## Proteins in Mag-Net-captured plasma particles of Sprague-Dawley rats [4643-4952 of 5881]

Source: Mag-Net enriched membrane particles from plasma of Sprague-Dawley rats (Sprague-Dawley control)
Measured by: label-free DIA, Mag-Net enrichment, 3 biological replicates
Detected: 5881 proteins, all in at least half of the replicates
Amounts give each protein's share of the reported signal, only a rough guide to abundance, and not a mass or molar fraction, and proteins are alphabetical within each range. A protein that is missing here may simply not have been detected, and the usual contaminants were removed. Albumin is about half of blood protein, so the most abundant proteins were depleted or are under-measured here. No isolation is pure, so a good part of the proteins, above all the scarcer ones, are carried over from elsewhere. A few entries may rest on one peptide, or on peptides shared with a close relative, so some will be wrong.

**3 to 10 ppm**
AABR07034438.1, UBX domain protein 7
Abcb8, Mitochondrial potassium channel ATP-binding subunit
Abl1, Tyrosine-protein kinase
Acbd6, Acyl-CoA-binding domain-containing protein 6
Ace, Angiotensin-converting enzyme
Acot7, Cytosolic acyl coenzyme A thioester hydrolase
Acox2, Peroxisomal acyl-coenzyme A oxidase 2
Acy1a, Aminoacylase-1A
Adam17, Disintegrin and metalloproteinase domain-containing protein 17
Adamts12, ADAM metallopeptidase with thrombospondin type 1 motif, 12
Adamtsl4, ADAMTS-like protein 4
Ahnak, AHNAK nucleoprotein
Alcam, CD166 antigen
Anxa1, Annexin A1
Ap1s2, AP complex subunit sigma
Ap3m2, AP-3 complex subunit mu-2
Ap5m1, AP-5 complex subunit mu-1
Arhgef10, Rho guanine nucleotide exchange factor 10
Armc9, LisH domain-containing protein ARMC9
Arpp19, cAMP-regulated phosphoprotein 19
Arsa, Arylsulfatase A
Atxn2, Ataxin 2
Atxn3, Ataxin-3
Avl9, AVL9 cell migration associated
Bad, Bcl2-associated agonist of cell death
Bok, Bcl-2-related ovarian killer protein
Bst2, Bone marrow stromal antigen 2
Btnl10, Butyrophilin like 10
C10h5orf15, Similar to HTGN29 protein
Calcrl, Calcitonin gene-related peptide type 1 receptor
Camk2d, Calcium/calmodulin-dependent protein kinase type II subunit delta
Carm1, Histone-arginine methyltransferase CARM1
Ccdc85a, Coiled-coil domain containing 85A
Ccer2, Coiled-coil glutamate-rich protein 2
Cd276, CD276 antigen
Cd40lg, CD40 ligand
Cdc37l1, Hsp90 co-chaperone Cdc37-like 1
Cdh13, Cadherin 13
Cep131, Centrosomal protein 131
Chmp6, Charged multivesicular body protein 6
Cnep1r1, Nuclear envelope phosphatase-regulatory subunit 1
Cnnm3, Metal transporter
Cntn1, Contactin-1
Col6a6, Collagen type VI alpha 6 chain
Coq7, NADPH-dependent 3-demethoxyubiquinone 3-hydroxylase, mitochondrial
Crtc1, CREB-regulated transcription coactivator 1
Crtc2, CREB-regulated transcription coactivator 2
Ctnna1, Catenin alpha 1
Ctsf, Cathepsin F
Ctu1, Cytoplasmic tRNA 2-thiolation protein 1
Cyb561a3, Lysosomal membrane ascorbate-dependent ferrireductase CYB561A3
Cyp2d26, Cytochrome P450 2D26
Cyth2, Cytohesin-2
Cyth4, Cytohesin 4
Dab2, Disabled homolog 2
Ddx3y, RNA helicase
Dennd5b, DENN domain containing 5B
Depdc5, DEP domain containing 5, GATOR1 subcomplex subunit
Dis3l, DIS3-like exonuclease 1
Dmrtc1b, DMRT-like family C1b
Dpy30, Protein dpy-30 homolog
Dtd1, D-aminoacyl-tRNA deacylase
Egf, Pro-epidermal growth factor
Egflam, Pikachurin
Eif4a3, Eukaryotic initiation factor 4A-III
ENSRNOG00000062609, Ig-like domain-containing protein
ENSRNOG00000063289, ADP/ATP translocase
ENSRNOG00000063638, Ig-like domain-containing protein
ENSRNOG00000064697, Ig-like domain-containing protein
ENSRNOG00000066010, Ig-like domain-containing protein
ENSRNOG00000066281, Ig-like domain-containing protein
ENSRNOG00000069443, Heterogeneous nuclear ribonucleoprotein Q acidic domain-containing protein
Epas1, Endothelial PAS domain-containing protein 1
Epb42, protein-glutamine gamma-glutamyltransferase
Exosc7, Exosome component 7
Ezr, Ezrin
Fadd, FAS-associated death domain protein
Fam120b, Family with sequence similarity 120B
Fam172a, Family with sequence similarity 172, member A
Far1, Fatty acyl-CoA reductase 1
Fbxo9, F-box only protein 9
Fech, Ferrochelatase
Fkbp10, peptidylprolyl isomerase
Galc, Galactocerebrosidase
Gask1a, Golgi associated kinase 1A
Gcnt4, Glucosaminyl (N-acetyl) transferase 4
Gemin5, Gem (nuclear organelle) associated protein 5
Get1, Guided entry of tail-anchored proteins factor 1
Gga1, Golgi associated, gamma adaptin ear containing, ARF binding protein 1
Glb1l3, Beta-galactosidase-1-like protein 3
Gm2a, GM2 ganglioside activator
Gnpda1, Glucosamine-6-phosphate isomerase
Gpr37, Prosaposin receptor GPR37
Gss, Glutathione synthetase
H1f2, H1.2 linker histone, cluster member
Hagh, Hydroxyacylglutathione hydrolase, mitochondrial
Heph, Hephaestin
Hid1, HID1 domain containing
Hmgb2, High mobility group protein B2
Hnrnpul2, Heterogeneous nuclear ribonucleoprotein U-like 2
Hps5, Hermansky-Pudlak syndrome 5 protein homolog
Hspa12a, Heat shock protein family A (Hsp70) member 12A
Hyal2, Hyaluronidase-2
Igfbp6, Insulin-like growth factor-binding protein 6
Igsf8, Immunoglobulin superfamily, member 8
Ipo8, Importin 8
Irag2, Inositol 1,4,5-triphosphate receptor associated 2
Itpa, Inosine triphosphate pyrophosphatase
Ivns1abp, Influenza virus NS1A binding protein
Kdsr, 3-dehydrosphinganine reductase
Kif16b, Kinesin family member 16B
Kifc1, Kinesin-like protein KIFC1
Klhl14, Kelch-like family member 14
Ldaf1, Lipid droplet assembly factor 1
Leprot, Leptin receptor gene-related protein
LOC100361324, Ig-like domain-containing protein
LOC102549852, Ferritin light chain 1-like
LOC690000, Similar to CG3740-PA
Lrp4, Low-density lipoprotein receptor-related protein 4
Lrp5, Low-density lipoprotein receptor-related protein
Lrp8, LDL receptor related protein 8
Lsm1, U6 snRNA-associated Sm-like protein LSm1
Lyrm2, LYR motif-containing protein 2
Lyrm9, LYR motif-containing protein 9
Lztfl1, Leucine zipper transcription factor-like protein 1
Mapk9, Mitogen-activated protein kinase 9
Megf6, Multiple epidermal growth factor-like domains protein 6
Met, Hepatocyte growth factor receptor
Mfn1, Mitofusin-1
Mob3c, MOB kinase activator 3C
Mrc1, Mannose receptor, C type 1
Mrpl24, Large ribosomal subunit protein uL24m
Mrpl46, Large ribosomal subunit protein mL46
Mrps10, Small ribosomal subunit protein uS10m
Mrps18b, 28S ribosomal protein S18b, mitochondrial
Mrps24, Mitochondrial ribosomal protein S24
Mrps7, Small ribosomal subunit protein uS7m
Msra, Mitochondrial peptide methionine sulfoxide reductase
Mtf1, Metal-regulatory transcription factor 1
Mtfp1, Mitochondrial fission process protein 1
Mtr, Methionine synthase
Myh4, Myosin-4
Naa38, N(alpha)-acetyltransferase 38, NatC auxiliary subunit
Nadsyn1, Glutamine-dependent NAD(+) synthetase
Nckap5l, NCK-associated protein 5-like
Ndst2, [heparan sulfate]-glucosamine N-sulfotransferase
Ndufaf4, NADH dehydrogenase [ubiquinone] 1 alpha subcomplex assembly factor 4
Nfe2, Transcription factor NF-E2 45 kDa subunit
Nfkb2, Nuclear factor kappa B subunit 2
Nfkbie, NFKB inhibitor epsilon
Nin, Ninein
Nmral1, NmrA-like family domain-containing protein 1
Nudcd3, NudC domain containing 3
Nup155, Nuclear pore complex protein Nup155
Nxpe1, Neurexophilin and PC-esterase domain family, member 1
Obp3, Alpha-2u globulin PGCL4
Ocrl, Inositol polyphosphate 5-phosphatase OCRL
Oxa1l, OXA1L, mitochondrial inner membrane protein
P01836, Ig kappa chain C region, A allele
Pabpc4, Polyadenylate-binding protein
Pcdh7, Protocadherin 7
Pcsk6, Proprotein convertase subtilisin/kexin type 6
Pex16, Peroxisomal membrane protein PEX16
Pgpep1, Pyroglutamyl-peptidase 1
Phlpp2, PH domain and leucine rich repeat protein phosphatase 2
Pih1d1, PIH1 domain-containing protein 1
Pik3cd, phosphatidylinositol-4,5-bisphosphate 3-kinase
Pik3cg, phosphatidylinositol-4,5-bisphosphate 3-kinase
Pik3r3, Phosphatidylinositol 3-kinase regulatory subunit gamma
Pisd, Phosphatidylserine decarboxylase proenzyme, mitochondrial
Pkp2, Plakophilin-2
Pld4, Phospholipase D family, member 4
Plod1, Procollagen-lysine,2-oxoglutarate 5-dioxygenase 1
Pnpla2, Patatin-like phospholipase domain-containing protein 2
Pnpo, Pyridoxine-5'-phosphate oxidase
Pnpt1, polyribonucleotide nucleotidyltransferase
Poglut1, Protein O-glucosyltransferase 1
Ppp5c, Serine/threonine-protein phosphatase 5
Prkci, Protein kinase C iota type
Prkd3, Serine/threonine-protein kinase
Prmt2, Protein arginine methyltransferase 2
Psd3, Pleckstrin and Sec7 domain containing 3
Psmg1, Proteasome assembly chaperone 1
Psmg2, Proteasome assembly chaperone 2
Pstpip2, Proline-serine-threonine phosphatase-interacting protein 2
Ptdss1, Phosphatidylserine synthase 1
Ptpn7, Tyrosine-protein phosphatase non-receptor type 7
Q6AY72, UPF0449 protein C19orf25 homolog
Qpctl, glutaminyl-peptide cyclotransferase
Rab3a, Ras-related protein Rab-3A
Rassf2, Ras association domain-containing protein 2
Rbm3, RNA-binding protein 3
Rcsd1, RCSD domain containing 1
Rel, REL proto-oncogene, NF-kB subunit
Rft1, Protein RFT1 homolog
Rgs7, Regulator of G-protein signaling 7
Ric8b, Chaperone Ric-8B
Rilpl2, RILP-like protein 2
Rnf114, E3 ubiquitin-protein ligase RNF114
Rpe, Ribulose-phosphate 3-epimerase
Rpia, ribose-5-phosphate isomerase
S100a11, Protein S100-A11
Samd4b, Sterile alpha motif domain containing 4B
Sardh, Sarcosine dehydrogenase, mitochondrial
Scrn3, Secernin 3
Selenbp1, Methanethiol oxidase
Serpina9, Serpin family A member 9
Sftpd, Pulmonary surfactant-associated protein D
Sfxn2, Sidoreflexin
Sigirr, Single Ig IL-1-related receptor
Skic8, Superkiller complex protein 8
Slc2a6, Solute carrier family 2 member 6
Slirp, SRA stem-loop interacting RNA binding protein
Smad5, Mothers against decapentaplegic homolog 5
Smap2, Small ArfGAP2
Smg9, Nonsense-mediated mRNA decay factor SMG9
Smoc2, SPARC related modular calcium binding 2
Snrk, SNF-related serine/threonine-protein kinase
Spg7, Mitochondrial inner membrane m-AAA protease component paraplegin
St3gal5, Lactosylceramide alpha-2,3-sialyltransferase
Steap3, Metalloreductase STEAP3
Stim2, Stromal interaction molecule 2
Supv3l1, ATP-dependent RNA helicase SUPV3L1, mitochondrial
Taf15, TATA-box binding protein associated factor 15
Tars3, threonine--tRNA ligase
Tcn2, Transcobalamin-2
Tgfbr3, Transforming growth factor beta receptor type 3
Tgs1, Trimethylguanosine synthase
Timm21, Mitochondrial import inner membrane translocase subunit Tim21
Tirap, Toll/interleukin-1 receptor domain-containing adapter protein
Tm2d2, TM2 domain-containing protein 2
Tmed3, Transmembrane emp24 domain-containing protein 3
Tmem102, Transmembrane protein 102
Tmem132b, Transmembrane protein 132B
Tmem135, Transmembrane protein 135
Tmem94, Transmembrane protein 94
Tnfsf14, TNF superfamily member 14
Tnk2, Activated CDC42 kinase 1
Tnks1bp1, Tankyrase 1 binding protein 1
Top3b, DNA topoisomerase
Traf7, TNF receptor associated factor 7
Trim34, Tripartite motif-containing 34
Trip6, Thyroid hormone receptor interactor 6
Tubb2b, Tubulin beta-2B chain
Txlnb, Taxilin beta
Txndc11, Thioredoxin domain containing 11
Tyw1, tRNA 4-demethylwyosine synthase (AdoMet-dependent)
Ubap2, Ubiquitin-associated protein 2
Ubfd1, Ubiquitin family domain containing 1
Uck1, Uridine-cytidine kinase
Vars2, Valine--tRNA ligase, mitochondrial
Vps54, Vacuolar protein sorting-associated protein 54
Wdr24, GATOR complex protein WDR24
Wdr41, WD repeat domain 41
Wdr59, WD repeat domain 59
Xrcc4, X-ray repair cross complementing 4
Yme1l1, ATP-dependent zinc metalloprotease YME1L1
Yod1, Ubiquitin thioesterase OTU1
Zdhhc17, Palmitoyltransferase ZDHHC17
Zfyve26, Zinc finger FYVE domain-containing protein 26
Zfyve27, Protrudin

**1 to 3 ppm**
Angpt2, Angiopoietin-2
Ankzf1, tRNA endonuclease ANKZF1
Ccdc127, Coiled-coil domain-containing protein 127
Cdh19, Cadherin 19
Cep43, Centrosomal protein 43
Cmtm4, CKLF-like MARVEL transmembrane domain containing 4
Dbr1, Debranching RNA lariats 1
Dnajb1, DnaJ heat shock protein family (Hsp40) member B1
Dnajc7, DnaJ heat shock protein family (Hsp40) member C7
Dpp6, A-type potassium channel modulatory protein DPP6
Eefsec, Eukaryotic elongation factor, selenocysteine-tRNA-specific
Eepd1, Endonuclease/exonuclease/phosphatase family domain-containing protein 1
Gpr89b, G protein-coupled receptor 89B
Gtf3c5, General transcription factor IIIC subunit 5
Hnrnpa1, Heterogeneous nuclear ribonucleoprotein A1
Il4r, Interleukin-4 receptor subunit alpha
Jpt2, Jupiter microtubule associated homolog 2
Kctd14, Potassium channel tetramerization domain containing 14
Kxd1, KxDL motif-containing protein 1
LOC100363472, Nuclear receptor-binding factor 2-like
Magee2, MAGE family member E2
Marchf8, Membrane associated ring-CH-type finger 8
Mat1a, S-adenosylmethionine synthase isoform type-1
Mb21d2, Mab-21 domain containing 2
Mecr, Enoyl-[acyl-carrier-protein] reductase, mitochondrial
Mmp13, Collagenase 3
Mrpl4, Mitochondrial ribosomal protein L4
Ndrg2, Protein NDRG2
Ndufaf2, NADH:ubiquinone oxidoreductase complex assembly factor 2
Ndufaf7, Protein arginine methyltransferase NDUFAF7, mitochondrial
Nol3, Nucleolar protein 3
Nudt14, Nudix hydrolase 14
Nxpe3, Neurexophilin and PC-esterase domain family, member 3
Odad2, Outer dynein arm docking complex subunit 2
Q5BK39, Transmembrane protein C16orf54 homolog
Ramp3, Receptor activity-modifying protein 3
Rb1cc1, RB1-inducible coiled-coil 1
Rnf10, E3 ubiquitin-protein ligase RNF10
Saal1, Bq135360
Sars2, serine--tRNA ligase
Sbf2, SET binding factor 2
Sephs1, selenide, water dikinase
Slc24a3, Sodium/potassium/calcium exchanger 3
Slc25a45, Solute carrier family 25, member 45
Slc4a7, Sodium bicarbonate cotransporter 3
St6gal1, Beta-galactoside alpha-2,6-sialyltransferase 1
St8sia5, Alpha-2,8-sialyltransferase 8E
Tango2, Transport and golgi organization 2 homolog
Tmem101, Transmembrane protein 101